TG 18:1_40:5

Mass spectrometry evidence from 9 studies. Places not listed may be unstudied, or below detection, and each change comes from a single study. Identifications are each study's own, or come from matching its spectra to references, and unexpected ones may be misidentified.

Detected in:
- blood plasma (Homo sapiens) — 2 studies
- liver (Mus musculus) — 2 studies
- blood serum (Homo sapiens) — 1 study
- MCF-7 cells (Homo sapiens) — 1 study
- A549 cells (Homo sapiens) — 1 study
- bone marrow-derived macrophages (Mus musculus) — 1 study
- liver tumor (Mus musculus) — 1 study

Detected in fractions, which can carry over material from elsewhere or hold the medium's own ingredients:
- SH-SY5Y cells, endolysosomes (Homo sapiens) — 1 study

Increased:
- acetylated LDL preload vs untreated [bone marrow-derived macrophages from male C57BL/6J mice]: 7.2× (n=4)
- TLR3 ligand (48 h) vs untreated [bone marrow-derived macrophages from male C57BL/6J mice]: 26× (n=4)
- TLR4 ligand (48 h) vs untreated [bone marrow-derived macrophages from male C57BL/6J mice]: 32× (n=4)
- TLR2 ligand (48 h) vs no ligand, both preloaded with acetylated LDL [bone marrow-derived macrophages from male C57BL/6J mice]: 1.7× (n=4); this study has 3 more such comparisons
- TLR3 ligand (24 h) vs untreated [bone marrow-derived macrophages differentiated in culture from C57BL/6J mice]: 11× (n=4)
- TLR4 ligand (24 h) vs untreated [bone marrow-derived macrophages differentiated in culture from C57BL/6J mice]: 6.2× (n=4)
- TLR3 ligand (48 h) vs untreated [bone marrow-derived macrophages differentiated in culture from C57BL/6J mice]: 27× (n=4)
- TLR4 ligand (48 h) vs untreated [bone marrow-derived macrophages differentiated in culture from C57BL/6J mice]: 12× (n=4)
- TLR7 ligand (48 h) vs untreated [bone marrow-derived macrophages differentiated in culture from C57BL/6J mice]: 2.2× (n=4)
- TLR3 ligand (48 h) vs untreated [bone marrow-derived macrophages from C57BL/6J mice]: 55× (n=4)
- TLR4 ligand (48 h) vs untreated [bone marrow-derived macrophages from C57BL/6J mice]: 12× (n=4)
- TLR7 ligand (48 h) vs untreated [bone marrow-derived macrophages from C57BL/6J mice]: 5.9× (n=4)
- TLR9 ligand (48 h) vs untreated [bone marrow-derived macrophages from C57BL/6J mice]: 2.3× (n=4)
- TLR4 ligand (48 h) vs untreated, in MyD88 knockout [bone marrow-derived macrophages from C57BL/6J mice]: 1.7× (n=4)
- interferon-gamma vs untreated [bone marrow-derived macrophages from C57BL/6J mice, wild-type]: 3.1× (n=4)
- TLR3 ligand vs untreated [bone marrow-derived macrophages from C57BL/6J mice, wild-type]: 24× (n=4)
- TLR4 ligand vs untreated [bone marrow-derived macrophages from C57BL/6J mice, wild-type]: 4.6× (n=4)
- TLR4 ligand plus interferon-gamma vs untreated [bone marrow-derived macrophages from C57BL/6J mice, wild-type]: 10× (n=4); this study has 2 more such comparisons
- high fat diet vs control diet, both PBS injected [liver of adult male C57BL/6N mice]: 9× (n=4)
- chronic 10% CCl4 vs olive oil control [liver of adult male mice]: 2.7× (n=6)
- giredestrant (7 days) vs DMSO [human MCF-7 breast cancer cells]: 2.1× (n=4)
- giredestrant (1 nM, 7 days) vs DMSO [human MCF-7 breast cancer cells]: 1.6× (n=4)
- palbociclib (200 nM, 7 days) vs DMSO [human MCF-7 breast cancer cells]: 1.8× (n=4)
- giredestrant plus palbociclib (7 days) vs DMSO [human MCF-7 breast cancer cells]: 5.2× (n=4)

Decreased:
- TLR2 ligand (48 h) vs untreated [bone marrow-derived macrophages from male C57BL/6J mice]: 2.8× (n=4)
- TLR9 ligand (48 h) vs untreated [bone marrow-derived macrophages from male C57BL/6J mice]: 2.8× (n=4)
- TLR9 ligand (24 h) vs untreated [bone marrow-derived macrophages differentiated in culture from C57BL/6J mice]: 1.5× (n=4)
- TLR2 ligand (48 h) vs untreated [bone marrow-derived macrophages differentiated in culture from C57BL/6J mice]: 1.5× (n=4)
- TLR4 ligand vs untreated, in IFNAR knockout cells [bone marrow-derived macrophages from C57BL/6J mice, IFNAR knockout]: 1.6× (n=4)